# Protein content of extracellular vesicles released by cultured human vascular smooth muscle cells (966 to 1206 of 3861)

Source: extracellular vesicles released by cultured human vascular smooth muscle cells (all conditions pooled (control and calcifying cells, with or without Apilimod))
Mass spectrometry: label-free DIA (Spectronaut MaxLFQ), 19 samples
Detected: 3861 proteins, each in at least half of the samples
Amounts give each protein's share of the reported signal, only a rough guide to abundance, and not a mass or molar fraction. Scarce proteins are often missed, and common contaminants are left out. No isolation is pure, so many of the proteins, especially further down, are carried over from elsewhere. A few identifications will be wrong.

| rank | gene | description | abundance (%) | usual location |
| --- | --- | --- | --- | --- |
| 966 | CLCN7 | H(+)/Cl(-) exchange transporter 7 | 0.014 | lysosome |
| 967 | NEDD8 | Ubiquitin-like protein NEDD8 | 0.014 | nucleus |
| 968 | RRM1 | Ribonucleoside-diphosphate reductase large subunit | 0.014 | cytoplasm |
| 969 | HSPA2 | Heat shock-related 70 kDa protein 2 | 0.014 | cytoplasm and cytoskeleton |
| 970 | DLST | Dihydrolipoyllysine-residue succinyltransferase component of 2-oxoglutarate dehydrogenase complex, mitochondrial | 0.014 | mitochondrion and nucleus |
| 971 | EPHA2 | Ephrin type-A receptor 2 | 0.014 | cell membrane and cell projection |
| 972 | OLA1 | Obg-like ATPase 1 | 0.014 | cytoplasm and nucleus |
| 973 | STXBP1 | Syntaxin-binding protein 1 | 0.014 | cytoplasm and cytosol |
| 974 | CRYAB | Alpha-crystallin B chain | 0.014 | cytoplasm and nucleus |
| 975 | AHCYL1 | S-adenosylhomocysteine hydrolase-like protein 1 | 0.014 | endoplasmic reticulum and cytoplasm |
| 976 | WNT5A | Protein Wnt-5a | 0.014 | secreted and extracellular space |
| 977 | SCRN1 | Secernin-1 | 0.014 | cytoplasm |
| 978 | LIN7C | Protein lin-7 homolog C | 0.014 | cell membrane and basolateral cell membrane |
| 979 | ERLIN1 | Erlin-1 | 0.014 | endoplasmic reticulum |
| 980 | TMX3 | Protein disulfide-isomerase TMX3 | 0.014 | endoplasmic reticulum |
| 981 | ARL3 | ADP-ribosylation factor-like protein 3 | 0.014 | Golgi and cytoplasm |
| 982 | KHDRBS1 | KH domain-containing, RNA-binding, signal transduction-associated protein 1 | 0.014 | nucleus and cytoplasm |
| 983 | UBE2V1 | Ubiquitin-conjugating enzyme E2 variant 1 | 0.014 | nucleus |
| 984 | PLPP1 | Phospholipid phosphatase 1 | 0.014 | cell membrane and apical cell membrane |
| 985 | FKBP9 | Peptidyl-prolyl cis-trans isomerase FKBP9 | 0.014 | endoplasmic reticulum |
| 986 | CRIP2 | Cysteine-rich protein 2 | 0.014 |  |
| 987 | FHL1 | Four and a half LIM domains protein 1 | 0.014 | cytoplasm and nucleus |
| 988 | ANP32A | Acidic leucine-rich nuclear phosphoprotein 32 family member A | 0.014 | nucleus and cytoplasm |
| 989 | SNTB2 | Beta-2-syntrophin | 0.014 | membrane and cytoplasmic vesicle |
| 990 | GINM1 | Glycoprotein integral membrane protein 1 | 0.014 | membrane |
| 991 | GMPPA | Mannose-1-phosphate guanylyltransferase regulatory subunit alpha | 0.014 | cytoplasm |
| 992 | COL1A1 | Collagen alpha-1(I) chain | 0.014 | secreted and extracellular space |
| 993 | HADHA | Trifunctional enzyme subunit alpha, mitochondrial | 0.014 | mitochondrion |
| 994 | NASP | Nuclear autoantigenic sperm protein | 0.014 | cytoplasm and nucleus |
| 995 | TMEM97 | Sigma intracellular receptor 2 | 0.014 | rough endoplasmic reticulum membrane and nucleus |
| 996 | EMD | Emerin | 0.014 | nucleus |
| 997 | CHMP2A | Charged multivesicular body protein 2a | 0.014 | late endosome membrane and nucleus |
| 998 | ACAT1 | Acetyl-CoA acetyltransferase, mitochondrial | 0.014 | mitochondrion |
| 999 | DYNC1LI2 | Cytoplasmic dynein 1 light intermediate chain 2 | 0.014 | cytoplasm and cytoskeleton |
| 1000 | IMMT | MICOS complex subunit MIC60 | 0.014 | mitochondrion |
| 1001 | TRIOBP | TRIO and F-actin-binding protein | 0.014 | nucleus and cytoplasm |
| 1002 | MACF1 | Microtubule-actin cross-linking factor 1, isoforms 1/2/3/4/5 | 0.013 | cytoplasm and cytoskeleton |
| 1003 | SLK | STE20-like serine/threonine-protein kinase | 0.013 | cytoplasm |
| 1004 | SBDS | Ribosome maturation protein SBDS | 0.013 | cytoplasm and nucleus |
| 1005 | MYO1D | Unconventional myosin-Id | 0.013 | cytoplasm and perikaryon |
| 1006 | POR | NADPH--cytochrome P450 reductase | 0.013 | endoplasmic reticulum |
| 1007 | CD109 | CD109 antigen | 0.013 | cell membrane |
| 1008 | HARS1 | Histidine--tRNA ligase, cytoplasmic | 0.013 | cytoplasm |
| 1009 | ARPC5 | Actin-related protein 2/3 complex subunit 5 | 0.013 | cytoplasm and cytoskeleton |
| 1010 | PDGFRA | Platelet-derived growth factor receptor alpha | 0.013 | cell membrane and cell projection |
| 1011 | PAFAH1B2P68402 | Platelet-activating factor acetylhydrolase IB subunit alpha2 | 0.013 | cytoplasm |
| 1012 | SPCS2 | Signal peptidase complex subunit 2 | 0.013 | endoplasmic reticulum |
| 1013 | CLU | Clusterin | 0.013 | secreted and cytoplasm |
| 1014 | TGFB1 | Transforming growth factor beta-1 proprotein | 0.013 | secreted and extracellular space |
| 1015 | CDCP1 | CUB domain-containing protein 1 | 0.013 | cell membrane and secreted |
| 1016 | COX7A2 | Cytochrome c oxidase subunit 7A2, mitochondrial | 0.013 | mitochondrion |
| 1017 | CACYBP | Calcyclin-binding protein | 0.013 | nucleus and cytoplasm |
| 1018 | HGS | Hepatocyte growth factor-regulated tyrosine kinase substrate | 0.013 | cytoplasm and early endosome membrane |
| 1019 | ADH5 | Alcohol dehydrogenase class-3 | 0.013 | cytoplasm |
| 1020 | UPF1 | Regulator of nonsense transcripts 1 | 0.013 | cytoplasm and p-body |
| 1021 | DYNC1LI1 | Cytoplasmic dynein 1 light intermediate chain 1 | 0.013 | cytoplasm and chromosome |
| 1022 | TBCB | Tubulin-folding cofactor B | 0.013 | cytoplasm and cytoskeleton |
| 1023 | RPS4Y1 | Small ribosomal subunit protein eS4, Y isoform 1 | 0.013 |  |
| 1024 | PLCG1 | 1-phosphatidylinositol 4,5-bisphosphate phosphodiesterase gamma-1 | 0.013 | cell projection and lamellipodium |
| 1025 | ATP6V1C1 | V-type proton ATPase subunit C 1 | 0.013 | cytoplasmic vesicle and secretory vesicle |
| 1026 | RBMX | RNA-binding motif protein, X chromosome | 0.013 | nucleus |
| 1027 | GOT2 | Aspartate aminotransferase, mitochondrial | 0.013 | mitochondrion and cell membrane |
| 1028 | DTYMK | Thymidylate kinase | 0.013 |  |
| 1029 | TMEM30A | Cell cycle control protein 50A | 0.013 | membrane and cell membrane |
| 1030 | TRAM1 | Translocating chain-associated membrane protein 1 | 0.013 | endoplasmic reticulum |
| 1031 | SLC29A1 | Equilibrative nucleoside transporter 1 | 0.013 | basolateral cell membrane and apical cell membrane |
| 1032 | CFL2 | Cofilin-2 | 0.013 | nucleus and cytoplasm |
| 1033 | CPD | Carboxypeptidase D | 0.013 | cell membrane |
| 1034 | SRP72 | Signal recognition particle subunit SRP72 | 0.013 | cytoplasm and endoplasmic reticulum |
| 1035 | MTPN | Myotrophin | 0.013 | cytoplasm and nucleus |
| 1036 | PLOD1 | Procollagen-lysine,2-oxoglutarate 5-dioxygenase 1 | 0.013 | rough endoplasmic reticulum membrane |
| 1037 | UBE2V2 | Ubiquitin-conjugating enzyme E2 variant 2 | 0.013 |  |
| 1038 | GGCT | Gamma-glutamylcyclotransferase | 0.013 |  |
| 1039 | S100A4 | Protein S100-A4 | 0.013 | secreted and nucleus |
| 1040 | CEMIP | Cell migration-inducing and hyaluronan-binding protein | 0.013 | nucleus and cytoplasm |
| 1041 | DECR1 | 2,4-dienoyl-CoA reductase [(3E)-enoyl-CoA-producing], mitochondrial | 0.013 | mitochondrion |
| 1042 | PSMD4 | 26S proteasome non-ATPase regulatory subunit 4 | 0.013 |  |
| 1043 | GNG2 | Guanine nucleotide-binding protein G(I)/G(S)/G(O) subunit gamma-2 | 0.013 | cell membrane |
| 1044 | TMEM132A | Transmembrane protein 132A | 0.013 | Golgi and endoplasmic reticulum |
| 1045 | LRPPRC | Leucine-rich PPR motif-containing protein, mitochondrial | 0.013 | mitochondrion and nucleus |
| 1046 | REEP5 | Receptor expression-enhancing protein 5 | 0.012 | endoplasmic reticulum and sarcoplasmic reticulum membrane |
| 1047 | DSP | Desmoplakin | 0.012 | cell junction and desmosome |
| 1048 | ACSS2 | Acetyl-coenzyme A synthetase, cytoplasmic | 0.012 | cytoplasm and cytosol |
| 1049 | ARL6IP5 | PRA1 family protein 3 | 0.012 | endoplasmic reticulum and cell membrane |
| 1050 | ATIC | Bifunctional purine biosynthesis protein ATIC | 0.012 | cytoplasm and cytosol |
| 1051 | F11R | Junctional adhesion molecule A | 0.012 | cell junction and tight junction |
| 1052 | TGOLN2 | Trans-Golgi network integral membrane protein 2 | 0.012 | cell membrane and Golgi |
| 1053 | DHX15 | ATP-dependent RNA helicase DHX15 | 0.012 | nucleus and nucleolus |
| 1054 | BDH2 | Dehydrogenase/reductase SDR family member 6 | 0.012 | cytoplasm |
| 1055 | EIF5 | Eukaryotic translation initiation factor 5 | 0.012 | cytoplasm |
| 1056 | SEC13 | Protein SEC13 homolog | 0.012 | cytoplasmic vesicle and copii-coated vesicle membrane |
| 1057 | NECTIN2 | Nectin-2 | 0.012 | cell membrane |
| 1058 | VAPA | Vesicle-associated membrane protein-associated protein A | 0.012 | endoplasmic reticulum and cell membrane |
| 1059 | SFXN3 | Sideroflexin-3 | 0.012 | mitochondrion |
| 1060 | DDR2 | Discoidin domain-containing receptor 2 | 0.012 | cell membrane |
| 1061 | ARHGDIB | Rho GDP-dissociation inhibitor 2 | 0.012 | cytoplasm and cytosol |
| 1062 | OSBP | Oxysterol-binding protein 1 | 0.012 | cytoplasm and cytosol |
| 1063 | ALDH18A1 | Delta-1-pyrroline-5-carboxylate synthase | 0.012 | mitochondrion |
| 1064 | DBN1 | Drebrin | 0.012 | cytoplasm and cell projection |
| 1065 | TAPBP | Tapasin | 0.012 | endoplasmic reticulum |
| 1066 | ATP5F1C | ATP synthase F(1) complex subunit gamma, mitochondrial | 0.012 | mitochondrion |
| 1067 | CNPY2 | Protein canopy homolog 2 | 0.012 | endoplasmic reticulum |
| 1068 | CFB | Complement factor B | 0.012 | secreted and cell surface |
| 1069 | SIGMAR1 | Sigma non-opioid intracellular receptor 1 | 0.012 | nucleus and cytoplasmic vesicle |
| 1070 | SLC16A1 | Monocarboxylate transporter 1 | 0.012 | cell membrane and basolateral cell membrane |
| 1071 | IKBIP | Inhibitor of nuclear factor kappa-B kinase-interacting protein | 0.012 | endoplasmic reticulum |
| 1072 | GRB2 | Growth factor receptor-bound protein 2 | 0.012 | nucleus and cytoplasm |
| 1073 | SNRNP70 | U1 small nuclear ribonucleoprotein 70 kDa | 0.012 | nucleus and nucleoplasm |
| 1074 | CAV2 | Caveolin-2 | 0.012 | nucleus and cytoplasm |
| 1075 | STXBP3 | Syntaxin-binding protein 3 | 0.012 | cytoplasm and cytosol |
| 1076 | ATP5PB | ATP synthase peripheral stalk subunit b, mitochondrial | 0.012 | mitochondrion |
| 1077 | SLC12A4 | Solute carrier family 12 member 4 | 0.012 | cell membrane |
| 1078 | PALLD | Palladin | 0.012 | cytoplasm and cytoskeleton |
| 1079 | ABCE1 | ATP-binding cassette sub-family E member 1 | 0.012 | cytoplasm and mitochondrion |
| 1080 | LUM | Lumican | 0.012 | secreted and extracellular space |
| 1081 | LRRC32 | Transforming growth factor beta activator LRRC32 | 0.012 | cell membrane and cell surface |
| 1082 | CDK1 | Cyclin-dependent kinase 1 | 0.012 | nucleus and cytoplasm |
| 1083 | GSTM1 | Glutathione S-transferase Mu 1 | 0.012 | cytoplasm |
| 1084 | TUFM | Elongation factor Tu, mitochondrial | 0.012 | mitochondrion |
| 1085 | WARS1 | Tryptophan--tRNA ligase, cytoplasmic | 0.012 | cytoplasm |
| 1086 | APEX1 | DNA repair nuclease/redox regulator APEX1 | 0.012 | nucleus and nucleolus |
| 1087 | TM7SF3 | Transmembrane 7 superfamily member 3 | 0.012 | cell membrane |
| 1088 | GNA13 | Guanine nucleotide-binding protein subunit alpha-13 | 0.012 | cell membrane and melanosome |
| 1089 | SCRIB | Protein scribble homolog | 0.012 | cell membrane and cell junction |
| 1090 | LAMTOR3 | Ragulator complex protein LAMTOR3 | 0.012 | late endosome membrane |
| 1091 | ENDOD1 | Endonuclease domain-containing 1 protein | 0.012 | secreted |
| 1092 | IDI1 | Isopentenyl-diphosphate Delta-isomerase 1 | 0.012 | peroxisome |
| 1093 | CXCL12 | Stromal cell-derived factor 1 | 0.012 | secreted |
| 1094 | SLC15A4 | Solute carrier family 15 member 4 | 0.012 | lysosome and endosome membrane |
| 1095 | GFUS | GDP-L-fucose synthase | 0.012 |  |
| 1096 | CD55 | Complement decay-accelerating factor | 0.012 | cell membrane and secreted |
| 1097 | SKP1 | S-phase kinase-associated protein 1 | 0.012 |  |
| 1098 | GLIPR1 | Glioma pathogenesis-related protein 1 | 0.012 | membrane |
| 1099 | AIMP2 | Aminoacyl tRNA synthase complex-interacting multifunctional protein 2 | 0.012 | cytoplasm and cytosol |
| 1100 | SYNGR2 | Synaptogyrin-2 | 0.012 | cytoplasmic vesicle membrane and cytoplasmic vesicle |
| 1101 | PALM2AKAP2 | PALM2-AKAP2 fusion protein | 0.012 | apical cell membrane |
| 1102 | CARS1 | Cysteine--tRNA ligase, cytoplasmic | 0.012 | cytoplasm |
| 1103 | CTSA | Lysosomal protective protein | 0.012 | lysosome |
| 1104 | CHIC2 | Cysteine-rich hydrophobic domain-containing protein 2 | 0.012 | cell membrane and cytoplasmic vesicle |
| 1105 | TM9SF2 | Transmembrane 9 superfamily member 2 | 0.012 | endosome membrane and Golgi |
| 1106 | APEH | Acylamino-acid-releasing enzyme | 0.012 | cytoplasm |
| 1107 | HADH | Hydroxyacyl-coenzyme A dehydrogenase, mitochondrial | 0.012 | mitochondrion |
| 1108 | GALK1 | Galactokinase | 0.012 |  |
| 1109 | ATP5PO | ATP synthase peripheral stalk subunit OSCP, mitochondrial | 0.012 | mitochondrion |
| 1110 | EIF1AX | Eukaryotic translation initiation factor 1A, X-chromosomal | 0.012 | cytoplasm |
| 1111 | NACA | Nascent polypeptide-associated complex subunit alpha, muscle-specific form | 0.012 | cytoplasm and nucleus |
| 1112 | PRMT5 | Protein arginine N-methyltransferase 5 | 0.012 | cytoplasm and nucleus |
| 1113 | SLC4A2 | Anion exchange protein 2 | 0.012 | apical cell membrane and basolateral cell membrane |
| 1114 | BUB3 | Mitotic checkpoint protein BUB3 | 0.012 | nucleus and chromosome |
| 1115 | ATP6V1G1 | V-type proton ATPase subunit G 1 | 0.012 | apical cell membrane |
| 1116 | AK3 | GTP:AMP phosphotransferase AK3, mitochondrial | 0.012 | mitochondrion |
| 1117 | AP3D1 | AP-3 complex subunit delta-1 | 0.011 | cytoplasm and Golgi |
| 1118 | SDHA | Succinate dehydrogenase [ubiquinone] flavoprotein subunit, mitochondrial | 0.011 | mitochondrion |
| 1119 | KPNA2 | Importin subunit alpha-1 | 0.011 | cytoplasm and nucleus |
| 1120 | CNDP2 | Cytosolic non-specific dipeptidase | 0.011 | cytoplasm |
| 1121 | RTRAF | RNA transcription, translation and transport factor protein | 0.011 | nucleus and cytoplasm |
| 1122 | MAP1B | Microtubule-associated protein 1B | 0.011 | cytoplasm and cytoskeleton |
| 1123 | FAM3C | Protein FAM3C | 0.011 | secreted and cytoplasmic vesicle |
| 1124 | NUDT5 | ADP-sugar pyrophosphatase | 0.011 | nucleus |
| 1125 | WBP2 | WW domain-binding protein 2 | 0.011 | cytoplasm and nucleus |
| 1126 | HYOU1 | Hypoxia up-regulated protein 1 | 0.011 | endoplasmic reticulum |
| 1127 | ACOT1 | Acyl-coenzyme A thioesterase 1 | 0.011 | cytoplasm and cytosol |
| 1128 | PEPD | Xaa-Pro dipeptidase | 0.011 |  |
| 1129 | LAMA5 | Laminin subunit alpha-5 | 0.011 | secreted and extracellular space |
| 1130 | TP53I11 | Tumor protein p53-inducible protein 11 | 0.011 | membrane |
| 1131 | ARL1 | ADP-ribosylation factor-like protein 1 | 0.011 | Golgi and membrane |
| 1132 | U2AF2 | Splicing factor U2AF 65 kDa subunit | 0.011 | nucleus |
| 1133 | SLC52A2 | Solute carrier family 52, riboflavin transporter, member 2 | 0.011 | cell membrane |
| 1134 | SRPRB | Signal recognition particle receptor subunit beta | 0.011 | endoplasmic reticulum |
| 1135 | ILK | Scaffold protein ILK | 0.011 | cell junction and focal adhesion |
| 1136 | FKBP11 | Peptidyl-prolyl cis-trans isomerase FKBP11 | 0.011 | membrane |
| 1137 | SUGT1 | Protein SGT1 homolog | 0.011 | cytoplasm and nucleus |
| 1138 | FARSB | Phenylalanine--tRNA ligase beta subunit | 0.011 | cytoplasm |
| 1139 | GSDME | Gasdermin-E | 0.011 | cell membrane and cytoplasm |
| 1140 | PAPSS2 | Bifunctional 3'-phosphoadenosine 5'-phosphosulfate synthase 2 | 0.011 |  |
| 1141 | CSDE1 | Cold shock domain-containing protein E1 | 0.011 | cytoplasm and stress granule |
| 1142 | WASHC4 | WASH complex subunit 4 | 0.011 | early endosome |
| 1143 | VCAN | Versican core protein | 0.011 | secreted and extracellular space |
| 1144 | PABPC4 | Polyadenylate-binding protein 4 | 0.011 | cytoplasm |
| 1145 | TBCA | Tubulin-specific chaperone A | 0.011 | cytoplasm and cytoskeleton |
| 1146 | UBA2 | SUMO-activating enzyme subunit 2 | 0.011 | cytoplasm and nucleus |
| 1147 | BPNT2 | Golgi-resident adenosine 3',5'-bisphosphate 3'-phosphatase | 0.011 | Golgi |
| 1148 | LYPLA1 | Acyl-protein thioesterase 1 | 0.011 | cytoplasm and cell membrane |
| 1149 | TRIM25 | E3 ubiquitin/ISG15 ligase TRIM25 | 0.011 | cytoplasm and stress granule |
| 1150 | FAT1 | Protocadherin Fat 1 | 0.011 | cell membrane and nucleus |
| 1151 | TMEM165 | Putative divalent cation/proton antiporter TMEM165 | 0.011 | Golgi |
| 1152 | SNTB1 | Beta-1-syntrophin | 0.011 | cell membrane and sarcolemma |
| 1153 | SNX2 | Sorting nexin-2 | 0.011 | early endosome membrane and cell projection |
| 1154 | DBNL | Drebrin-like protein | 0.011 | cytoplasm and cytoskeleton |
| 1155 | DDX5 | Probable ATP-dependent RNA helicase DDX5 | 0.011 | nucleus and nucleolus |
| 1156 | ALDH7A1 | Alpha-aminoadipic semialdehyde dehydrogenase | 0.011 | cytoplasm and cytosol |
| 1157 | GBA1 | Lysosomal acid glucosylceramidase | 0.011 | lysosome |
| 1158 | SNX5 | Sorting nexin-5 | 0.011 | endosome and early endosome |
| 1159 | PXDN | Peroxidasin homolog | 0.011 | secreted and extracellular space |
| 1160 | ADSS2 | Adenylosuccinate synthetase isozyme 2 | 0.011 | cytoplasm and mitochondrion |
| 1161 | TMEM179B | Transmembrane protein 179B | 0.011 | membrane |
| 1162 | ABHD14B | Putative protein-lysine deacylase ABHD14B | 0.011 | cytoplasm and nucleus |
| 1163 | FTH1 | Ferritin heavy chain | 0.011 | cytoplasm and lysosome |
| 1164 | GET3 | ATPase GET3 | 0.011 | cytoplasm and endoplasmic reticulum |
| 1165 | CHMP1A | Charged multivesicular body protein 1a | 0.011 | cytoplasm and endosome membrane |
| 1166 | PDCD6 | Programmed cell death protein 6 | 0.011 | endoplasmic reticulum and cytoplasmic vesicle |
| 1167 | ADAM12 | Disintegrin and metalloproteinase domain-containing protein 12 | 0.011 | cell membrane and secreted |
| 1168 | WDFY1 | WD repeat and FYVE domain-containing protein 1 | 0.011 | early endosome |
| 1169 | COX6C | Cytochrome c oxidase subunit 6C | 0.011 | mitochondrion |
| 1170 | CAST | Calpastatin | 0.011 |  |
| 1171 | NOTCH2 | Neurogenic locus notch homolog protein 2 | 0.011 | cell membrane and nucleus |
| 1172 | SLC49A4 | Solute carrier family 49 member 4 | 0.011 | lysosome |
| 1173 | SPARC | SPARC | 0.011 | secreted and extracellular space |
| 1174 | FH | Fumarate hydratase, mitochondrial | 0.011 | mitochondrion and cytoplasm |
| 1175 | CAD | Multifunctional protein CAD | 0.011 | cytoplasm and nucleus |
| 1176 | WDR44 | WD repeat-containing protein 44 | 0.011 | cytoplasm and cytosol |
| 1177 | SF3B2 | Splicing factor 3B subunit 2 | 0.011 | nucleus |
| 1178 | GSR | Glutathione reductase, mitochondrial | 0.011 | mitochondrion and cytoplasm |
| 1179 | AHSA1 | Activator of 90 kDa heat shock protein ATPase homolog 1 | 0.011 | cytoplasm and cytosol |
| 1180 | COPS3 | COP9 signalosome complex subunit 3 | 0.011 | cytoplasm and nucleus |
| 1181 | CYCS | Cytochrome c | 0.011 | mitochondrion |
| 1182 | ADK | Adenosine kinase | 0.011 | nucleus and cytoplasm |
| 1183 | C1R | Complement C1r subcomponent | 0.011 | secreted and cell surface |
| 1184 | EHD4 | EH domain-containing protein 4 | 0.011 | early endosome membrane and recycling endosome membrane |
| 1185 | DERL1 | Derlin-1 | 0.011 | endoplasmic reticulum |
| 1186 | SLC38A1 | Sodium-coupled neutral amino acid symporter 1 | 0.011 | cell membrane |
| 1187 | LYNX1 | Ly-6/neurotoxin-like protein 1 | 0.011 | cell membrane and cell projection |
| 1188 | VAMP7 | Vesicle-associated membrane protein 7 | 0.011 | cytoplasmic vesicle and secretory vesicle membrane |
| 1189 | EWSR1 | RNA-binding protein EWS | 0.011 | nucleus and cytoplasm |
| 1190 | CTTN | Src substrate cortactin | 0.011 | cytoplasm and cytoskeleton |
| 1191 | XPO7 | Exportin-7 | 0.011 | cytoplasm and nucleus |
| 1192 | CDKN2A | Cyclin-dependent kinase inhibitor 2A | 0.011 | cytoplasm and nucleus |
| 1193 | DPM3 | Dolichol-phosphate mannosyltransferase subunit 3 | 0.011 | endoplasmic reticulum |
| 1194 | PLD1 | Phospholipase D1 | 0.011 | cytoplasm and perinuclear region |
| 1195 | RBM39 | RNA-binding protein 39 | 0.011 | nucleus |
| 1196 | TIMP1 | Metalloproteinase inhibitor 1 | 0.011 | secreted |
| 1197 | TIMP2 | Metalloproteinase inhibitor 2 | 0.011 | secreted |
| 1198 | YIF1B | Protein YIF1B | 0.01 | endoplasmic reticulum and Golgi |
| 1199 | A0A3Q1N2B9 | Ig-like domain-containing protein | 0.01 |  |
| 1200 | RRAGC | Ras-related GTP-binding protein C | 0.01 | cytoplasm and nucleus |
| 1201 | ACP2 | Lysosomal acid phosphatase | 0.01 | lysosome |
| 1202 | CFH | Complement factor H | 0.01 | secreted |
| 1203 | TRIM28 | Transcription intermediary factor 1-beta | 0.01 | nucleus |
| 1204 | DCTN3 | Dynactin subunit 3 | 0.01 | cytoplasm and cytoskeleton |
| 1205 | SH3PXD2B | SH3 and PX domain-containing protein 2B | 0.01 | cytoplasm and cell projection |
| 1206 | NID1 | Nidogen-1 | 0.01 | secreted and extracellular space |